MAP kinase-activated protein kinase 2 (MAPKAPK2) in Homo sapiens [P49137] (entries 1 to 273 of 546)

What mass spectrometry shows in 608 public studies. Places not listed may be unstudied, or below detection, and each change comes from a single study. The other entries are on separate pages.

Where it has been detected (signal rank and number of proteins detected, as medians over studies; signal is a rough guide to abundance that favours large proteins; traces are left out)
cultured adipocytes: no. 810 of 6000 (1 study)
LNCaP AI cells: no. 1000 of 6700 (1 study)
SIG-M5 cells: no. 1100 of 5800 (1 study)
blood platelets: no. 790 of 3200 (3 studies, 500 to 920)
NALM-6 cells: no. 1500 of 8100 (1 study)
HFFF-TERT fibroblasts (Homo sapiens with human cytomegalovirus): no. 1300 of 5800 (1 study)
heart left ventricle: no. 1400 of 6800 (2 studies, 1300 to 1500)
MM6 cells: no. 1300 of 5900 (1 study)
platelets: no. 1000 of 3300 (6 studies, 800 to 1300)
fibroblasts (Homo sapiens with Human betaherpesvirus 5): no. 1500 of 6900 (1 study)
SKM-1 cells: no. 1400 of 6000 (1 study)
HK-2 cells (Homo sapiens with Severe acute respiratory syndrome coronavirus 2): no. 1200 of 4300 (1 study)
tumor pericytes: no. 1400 of 5600 (1 study)
OCI-AML2 cells: no. 1300 of 5200 (2 studies)
MCF7 and T47D cells: no. 1600 of 7400 (1 study)
fibroblasts (Homo sapiens with Murine respirovirus): no. 1600 of 7300 (1 study)
pelvis bone marrow: no. 1400 of 5500 (1 study)
OCI-AML5 cells: no. 1500 of 5900 (1 study)
leukemic stem/progenitor cells: no. 1700 of 7800 (1 study)
KG-1a cells: no. 1500 of 6000 (1 study)
Mono-Mac-6 cells: no. 1500 of 6000 (1 study)
NCI-H929 cells: no. 1800 of 8500 (1 study)
blood neutrophils: no. 1300 of 4000 (7 studies, 1000 to 2100)
THP-1 macrophages (Homo sapiens with Vaccinia virus): no. 1800 of 7200 (1 study)
HFFF-TERT fibroblasts (Homo sapiens with Human betaherpesvirus 5): no. 1700 of 7000 (2 studies, 1000 to 2400)
SEM cells: no. 1900 of 8100 (1 study)
mobilized peripheral blood CD34+ cells: no. 1900 of 8300 (1 study)
EOL-1 cells: no. 1600 of 5900 (1 study)
vertebra bone marrow: no. 1600 of 5400 (1 study)
PL-21 cells: no. 1600 of 5700 (1 study)
SCaBER cells: no. 1600 of 5400 (1 study)
neutrophils: no. 1200 of 2900 (5 studies, 290 to 1800)
Ishikawa cells: no. 1800 of 6800 (1 study)
peripheral blood mononuclear cells: no. 1700 of 6100 (4 studies, 750 to 3400)
K029A cells: no. 1800 of 6600 (1 study)
ML-2 cells: no. 1700 of 5800 (1 study)
mammary epithelial and breast cancer cell lines: no. 1500 of 4300 (1 study)
giant cell tumor of bone cells: no. 1900 of 7000 (1 study)
iPSC-derived dopaminergic neurons: no. 2100 of 8800 (1 study)
HFFF2 cells: no. 1800 of 6700 (1 study)
AC16 cells (Homo sapiens with Severe acute respiratory syndrome coronavirus 2): no. 1500 of 4400 (1 study)
cancer cell lines: no. 2000 of 7300 (1 study)
interventricular septum: no. 1700 of 5400 (1 study)
CD34+ hematopoietic stem/progenitor cells: no. 1900 of 7000 (1 study)
kidney tubular epithelial cells: no. 2200 of 9200 (1 study)
pleura: no. 1700 of 5500 (1 study)
mesenchymal stem cells: no. 2000 of 7500 (1 study)
synovial membrane: no. 2000 of 7000 (1 study)
prostate cancer cells: no. 2300 of 9600 (1 study)
embryonic stem cells: no. 2200 of 9000 (3 studies, 1700 to 3400)
KG-1 cells: no. 1800 of 6000 (1 study)
hESC-derived organoids: no. 2000 of 7200 (1 study)
lentoid bodies: no. 2300 of 8700 (1 study)
CD34+ bone marrow cells: no. 1600 of 4100 (1 study)
MOLM-13 cells: no. 1900 of 5800 (3 studies, 1300 to 3500)
MD55A3 cells: no. 2100 of 7700 (1 study)
bone marrow plasma cells: no. 1700 of 4900 (2 studies, 1700 to 1800)
bone marrow mesenchymal stem cells: no. 1800 of 5500 (2 studies, 1500 to 2200)
iPSC-derived astrocytes: no. 2100 of 6900 (2 studies, 1900 to 2200)
iPSC-derived astrocytes (Homo sapiens with JC polyomavirus): no. 2200 of 7600 (1 study)
THP-1 macrophages: no. 1800 of 4900 (7 studies, 1500 to 2100)
HFFF-TERT fibroblasts (Homo sapiens with Vaccinia virus): no. 2100 of 6900 (2 studies, 1900 to 2200)
fibroblasts: no. 2100 of 7300 (3 studies, 1600 to 3900)
MRC-5 cells (Homo sapiens with Simian adenovirus Y25 with Severe acute respiratory syndrome coronavirus 2): no. 1900 of 5900 (1 study)
HFFF-TERT fibroblasts: no. 2100 of 6900 (2 studies, 1900 to 2300)
iPSC-derived cardioids: no. 1700 of 4600 (1 study)
TIG-3 cells: no. 2100 of 6700 (1 study)
AML cells: no. 1900 of 5800 (4 studies, 1200 to 3900)
BT-549 cells: no. 2100 of 7000 (3 studies, 1700 to 2500)
GSC456 glioblastoma stem cells: no. 2200 of 7000 (1 study)
glioma stem cells: no. 2400 of 8500 (2 studies, 1100 to 3700)
ME-1 cells: no. 2000 of 5800 (1 study)
Jurkat cells: no. 2200 of 7100 (10 studies, middle half 1900 to 2700)
OECM-1 cells: no. 2100 of 6700 (1 study)
UT-7 cells: no. 2000 of 5900 (1 study)
mesangial cells: no. 2200 of 6800 (1 study)
MV4-11 cells: no. 2200 of 6700 (5 studies, 1300 to 3300)
left ventricle: no. 2000 of 5600 (4 studies, 1800 to 2200)
PC-3 cells: no. 2300 of 7200 (4 studies, 1500 to 3100)
skin organoid epidermis: no. 2300 of 7100 (1 study)
pancreatic tumor: no. 2500 of 8200 (2 studies, 2000 to 2900)
osteosarcoma cells: no. 2300 of 7100 (1 study)
HaCaT cells (Homo sapiens with Human alphaherpesvirus 1): no. 2100 of 5800 (1 study)
myotubes: no. 1900 of 4800 (1 study)
cultured breast cell line: no. 2300 of 6900 (1 study)
uterine fluid: no. 1400 of 2400 (1 study)
cardiac organoids: no. 2300 of 6600 (1 study)
NCI-H1568 cells: no. 2400 of 7200 (1 study)
LOUCY cells: no. 1700 of 3600 (1 study)
renal proximal tubular epithelial cells (Homo sapiens with BK polyomavirus): no. 2400 of 7500 (1 study)
OCI-AML3 cells: no. 1900 of 4300 (3 studies, 1500 to 3000)
renal proximal tubular epithelial cells: no. 2400 of 7500 (1 study)
urothelial cells: no. 2400 of 7500 (1 study)
SK-N-SH cells (Homo sapiens with Severe acute respiratory syndrome coronavirus 2): no. 1900 of 4600 (1 study)
neuroblastoma cells: no. 1700 of 3800 (1 study)
PLB-985 cells: no. 2200 of 5900 (1 study)
U-87 MG cells: no. 2500 of 7900 (2 studies, 2100 to 2900)
IMR-90 cells: no. 2500 of 7500 (1 study)
NB4 cells: no. 2000 of 4900 (2 studies, 1700 to 2400)
kidney tubulointerstitium: no. 2400 of 6800 (1 study)
breast tumor: no. 2000 of 4900 (3 studies, 1400 to 2200)
HEK293T cells (Homo sapiens with Severe acute respiratory syndrome coronavirus 2): no. 2100 of 5200 (1 study)
urothelial cells (Homo sapiens with BK polyomavirus): no. 2500 of 7500 (1 study)
KM12L4a cells: no. 2200 of 5600 (1 study)
T47D cells: no. 2200 of 5600 (5 studies, 1600 to 3100)
skeletal muscle: no. 1800 of 3900 (4 studies, 1500 to 2700)
A549-hACE2 cells: no. 2400 of 6700 (1 study)
HL-60 cells: no. 2200 of 5700 (3 studies, 1100 to 3000)
SD-1 cells: no. 2200 of 5700 (1 study)
MEL202 R625G-DEG cells: no. 2600 of 7900 (1 study)
MRC-5 cells: no. 2000 of 4700 (2 studies, 1800 to 2300)
NB1 cells: no. 2700 of 8300 (2 studies, 2100 to 3300)
right atrium: no. 2200 of 5200 (2 studies, 2100 to 2200)
microglia: no. 2500 of 7200 (1 study)
HFFF2 cells (Homo sapiens with Human betaherpesvirus 5): no. 2500 of 6800 (1 study)
left ventricle myocardium: no. 1500 of 2700 (1 study)
A549-hACE2 cells (Homo sapiens with Severe acute respiratory syndrome coronavirus 2): no. 2500 of 6700 (1 study)
MM.1S cells: no. 2400 of 6400 (6 studies, 1600 to 2900)
foreskin fibroblasts: no. 2100 of 4900 (2 studies, 1600 to 2600)
left atrium: no. 2200 of 5300 (1 study)
cholangiocytes: no. 2600 of 7500 (1 study)
RKO cells: no. 2600 of 7100 (4 studies, 2400 to 3700)
NCI-H660 cells: no. 3000 of 9500 (1 study)
myocardium: no. 2400 of 6000 (1 study)
ovarian clear cell carcinoma cells: no. 2400 of 6100 (1 study)
dermal microvascular endothelial cells: no. 2500 of 6500 (1 study)
hTERT RPE-1 cells: no. 2600 of 7100 (3 studies, 2400 to 2800)
cartilage chondrocytes: no. 1700 of 3100 (1 study)
WM239A cells: no. 2700 of 7200 (1 study)
sputum: no. 1600 of 2600 (1 study)
Mast97 cells: no. 2900 of 8700 (1 study)
naive T cells: no. 2300 of 5400 (1 study)
OCI-Ly1 cells: no. 2800 of 7900 (1 study)
placenta barrier model: no. 2600 of 7000 (1 study)
patient-derived tumoroids: no. 2600 of 6600 (1 study)
lymphoma cell lines: no. 3000 of 9100 (1 study)
articular chondrocytes: no. 2700 of 7200 (1 study)
SET-2 cells: no. 2400 of 5900 (1 study)
THP-1 cells: no. 2400 of 5500 (10 studies, middle half 2000 to 3300)
memory T cells: no. 2400 of 5500 (1 study)
RS4;11 cells: no. 2400 of 5800 (1 study)
Huh7 cells (Homo sapiens with MERS coronavirus): no. 2700 of 6900 (1 study)
RPE1 cells: no. 2300 of 5100 (2 studies, 1600 to 3000)
midbrain organoids: no. 2500 of 6300 (1 study)
OV81.2 cells: no. 2700 of 7200 (1 study)
dental pulp stem cells: no. 2100 of 4400 (1 study)
KM12C cells: no. 2700 of 6800 (1 study)
Caco-2 cells (Homo sapiens with Severe acute respiratory syndrome coronavirus 2): no. 2300 of 5100 (4 studies, 1800 to 4200)
organotypic epidermis: no. 2600 of 6700 (1 study)
MDA-MB-231 cells: no. 2400 of 5700 (19 studies, middle half 2000 to 2800)
bronchoalveolar lavage fluid: no. 2200 of 4600 (1 study)
osteoblasts: no. 2800 of 7100 (1 study)
ARPE-19 cells: no. 2700 of 6600 (2 studies, 2300 to 3000)
pancreatic neuroendocrine neoplasm: no. 2700 of 7000 (1 study)
synovial fibroblasts: no. 2500 of 6000 (1 study)
KGN cells: no. 1900 of 3500 (1 study)
K562 cells: no. 2700 of 6900 (19 studies, middle half 2100 to 3200)
iPSC-derived myoblasts: no. 2500 of 5700 (1 study)
skull bone marrow: no. 2200 of 4300 (1 study)
U1 cells (Homo sapiens with Human immunodeficiency virus 1): no. 2700 of 6400 (1 study)
lung: no. 2700 of 6700 (4 studies, 2000 to 3000)
DAOY cells: no. 2600 of 5900 (2 studies, 1800 to 3300)
GAMG cells: no. 2800 of 7000 (2 studies, 2500 to 3100)
chronic lymphocytic leukemia cells: no. 2000 of 3600 (2 studies, 1800 to 2300)
iPSC-derived cardiomyocytes: no. 2600 of 6100 (6 studies, 1500 to 5700)
pericytes: no. 2700 of 6500 (1 study)
Ewing sarcoma cells: no. 2900 of 7300 (1 study)
low-density neutrophils: no. 1900 of 3100 (1 study)
colorectal tumor: no. 3400 of 10000 (1 study)
tumor: no. 2700 of 6200 (1 study)
ERα-CALUX cells: no. 2300 of 4700 (1 study)
bronchial epithelial cells: no. 2500 of 5500 (1 study)
MUTZ-3 cells: no. 2200 of 4200 (1 study)
MCF-7 cells: no. 2800 of 6500 (16 studies, middle half 2100 to 3100)
cancer-associated fibroblasts: no. 2800 of 6700 (2 studies, 2100 to 3400)
Kasumi-1 cells: no. 2400 of 5000 (2 studies, 2100 to 2800)
diffuse intrinsic pontine glioma cells: no. 1800 of 2600 (1 study)
iPSC-derived cardiac cells: no. 2800 of 6800 (1 study)
SK-MEL-147 cells: no. 3100 of 8000 (1 study)
HMy2.C1R cells: no. 3000 of 7700 (1 study)
fibroblasts (Homo sapiens with human cytomegalovirus): no. 2800 of 6600 (1 study)
Hs 578T cells: no. 2600 of 5600 (2 studies, 1900 to 3300)
pluripotent stem cell-derived neurons: no. 2200 of 4100 (1 study)
AML blasts: no. 2600 of 5800 (2 studies, 1600 to 3700)
MAST109 cells: no. 3200 of 8700 (1 study)
U937 cells: no. 2500 of 5400 (6 studies, 1500 to 2800)
SU-DIPGXIII cells: no. 1800 of 2600 (1 study)
pelvis: no. 2600 of 5400 (1 study)
U2OS cells: no. 2900 of 7000 (8 studies, middle half 2100 to 3600)
colon organoids: no. 3000 of 7500 (1 study)
iPSC-derived midbrain progenitor cells: no. 2900 of 6700 (1 study)
circulating osteoprogenitor cells: no. 1900 of 2900 (1 study)
P12-ICHIKAWA cells: no. 2000 of 3300 (1 study)
iPSC-derived retinal pigment epithelium: no. 3100 of 7600 (1 study)
A-498 cells: no. 3000 of 7400 (1 study)
HEL92.1.7 cells: no. 2700 of 5800 (1 study)
bronchial epithelial cells (Homo sapiens with Severe acute respiratory syndrome coronavirus 2): no. 2600 of 5400 (1 study)
MDA-MB-415 cells: no. 2200 of 4000 (1 study)
HFF-1 cells (Homo sapiens with Human betaherpesvirus 5): no. 2500 of 5100 (1 study)
Caco-2 cells: no. 2700 of 6000 (4 studies, 1600 to 4200)
induced neurons: no. 3100 of 7600 (3 studies, 2300 to 3400)
LM2 cells: no. 3000 of 7400 (1 study)
hepatic progenitor cells: no. 2100 of 3400 (1 study)
melanoma: no. 3100 of 7400 (2 studies, 2800 to 3300)
iPSC-derived endothelial cells: no. 2900 of 6700 (1 study)
carotid atherosclerotic plaque: no. 2400 of 4400 (1 study)
skin fibroblasts: no. 2300 of 4300 (4 studies, 2000 to 5700)
bronchial epithelial cells (Homo sapiens with Severe acute respiratory syndrome-related coronavirus): no. 2600 of 5400 (1 study)
iPSC-derived macrophages: no. 2600 of 5300 (3 studies, 1800 to 3000)
monocytes: no. 2200 of 3900 (1 study)
LNCaP cells: no. 2900 of 6600 (3 studies, 2600 to 3400)
T2 cells: no. 2500 of 4700 (1 study)
heart: no. 2400 of 4300 (2 studies, 1900 to 2900)
RCC4 cells: no. 2900 of 6300 (1 study)
breast: no. 2800 of 5900 (1 study)
SUM159PT cells: no. 2700 of 5600 (5 studies, 2500 to 4400)
neural progenitor cells: no. 3100 of 7300 (3 studies, 2400 to 4800)
SKOV3-IP1 cells: no. 2900 of 6300 (1 study)
MDA-MB-231-LM2 cells: no. 2700 of 5600 (1 study)
BT-20 cells: no. 2900 of 6000 (2 studies, 2300 to 3400)
coronary artery smooth muscle cells: no. 2300 of 4000 (1 study)
SNU-387 cells: no. 2900 of 6300 (2 studies, 2500 to 3300)
kidney: no. 2700 of 5400 (2 studies, 2400 to 3100)
bone marrow mesenchymal stromal cells: no. 2800 of 5800 (1 study)
monocytes (Homo sapiens with Zika virus): no. 2000 of 2800 (1 study)
ovarian carcinoma: no. 2500 of 4400 (1 study)
glioblastoma stem cells: no. 2200 of 3400 (1 study)
MCF10A cells: no. 3200 of 7300 (4 studies, 2400 to 3600)
SNU-423 cells: no. 3000 of 6600 (1 study)
podocytes: no. 2000 of 2900 (1 study)
stem cell-derived cerebral organoids: no. 2800 of 5600 (1 study)
pericytes (Homo sapiens with Human immunodeficiency virus 1 with Severe acute respiratory syndrome coronavirus 2): no. 3000 of 6500 (1 study)
SW480 cells: no. 3300 of 7900 (5 studies, 2600 to 5100)
BT40 cells: no. 2600 of 4600 (1 study)
A549 cells (Homo sapiens with Simian adenovirus Y25 with Severe acute respiratory syndrome coronavirus 2): no. 3000 of 6400 (1 study)
iPSC-derived microglia: no. 3100 of 6700 (2 studies, 2700 to 3500)
KCNR cells: no. 3500 of 8700 (1 study)
pericytes (Homo sapiens with Severe acute respiratory syndrome coronavirus 2): no. 3000 of 6500 (1 study)
skin tumor: no. 3000 of 6500 (1 study)
activated CD4+ T cells: no. 2200 of 3400 (1 study)
VCaP cells: no. 3200 of 7100 (1 study)
HCC1937 cells: no. 2400 of 4100 (1 study)
cerebral organoids: no. 3200 of 7200 (4 studies, 2400 to 3700)
hepatocyte-like cells: no. 2200 of 3300 (1 study)
HFF-1 cells: no. 3200 of 7200 (2 studies, 2800 to 3600)
U251 cells: no. 3100 of 6600 (2 studies, 1900 to 4300)
HK-2 cells: no. 2600 of 4600 (2 studies, 2100 to 3100)
monocyte-derived mature dendritic cells (Homo sapiens with Human alphaherpesvirus 1): no. 2400 of 3900 (1 study)
AGS cells: no. 2800 of 5300 (3 studies, 1600 to 3800)
1BR3-hTERT cells: no. 3300 of 7400 (1 study)
MDA-MB-468 cells: no. 3100 of 6700 (3 studies, 2200 to 4400)
SaOS-2 cells: no. 3200 of 7000 (1 study)
MEG-01 cells: no. 3300 of 7300 (2 studies, 2500 to 4100)
SH-SY5Y cells: no. 3500 of 8400 (9 studies, middle half 3400 to 3600)
NCI-H1975 cells: no. 3400 of 7900 (1 study)
A2780 cells: no. 3400 of 7600 (2 studies, 2300 to 4400)
A431 cells: no. 3400 of 7900 (1 study)
dermal fibroblasts: no. 3000 of 6100 (4 studies, 2500 to 3500)
trophectoderm-like cells: no. 3600 of 8600 (1 study)
coronary artery endothelial cells: no. 2700 of 4800 (2 studies)
subcutaneous adipose tissue: no. 2400 of 3900 (1 study)
adrenal gland: no. 3300 of 6900 (2 studies, 2100 to 4400)
MOLT-4 cells: no. 2900 of 5600 (2 studies, 2600 to 3300)
induced regulatory T cells: no. 2300 of 3500 (1 study)
SCC13 cells: no. 2600 of 4400 (1 study)
SK-N-BE(2) cells: no. 3200 of 6800 (2 studies, 3100 to 3400)
A375 cells: no. 3100 of 6200 (8 studies, middle half 2400 to 3500)
SK-MEL-239 cells: no. 2700 of 4700 (1 study)
soleus muscle: no. 2400 of 3600 (1 study)
CD4+CCR6+ T cells: no. 2800 of 5000 (1 study)
skin-derived mast cells: no. 2500 of 4100 (1 study)
MIA PaCa-2 cells: no. 3100 of 6100 (5 studies, 3100 to 5500)
MOLT-16 cells: no. 2300 of 3400 (1 study)